**Sus scrofa Uncharacterized protein (L3MBTL1)**

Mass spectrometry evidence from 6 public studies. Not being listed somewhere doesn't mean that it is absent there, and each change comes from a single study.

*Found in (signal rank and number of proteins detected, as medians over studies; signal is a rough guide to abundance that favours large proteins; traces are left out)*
  IPEC-J2 cells [rank 380 of 2000 (1 study)]
  IPEC-J2 cells (Sus scrofa with Salmonella enterica) [rank 470 of 2100 (1 study)]
  endometrium [rank 860 of 5100 (1 study)]
  glomerulus [rank 460 of 1400 (1 study)]
  liver [rank 1000 of 5600 (1 study)]
  kidney [rank 830 of 3300 (1 study)]
  lung [rank 1200 of 4600 (1 study)]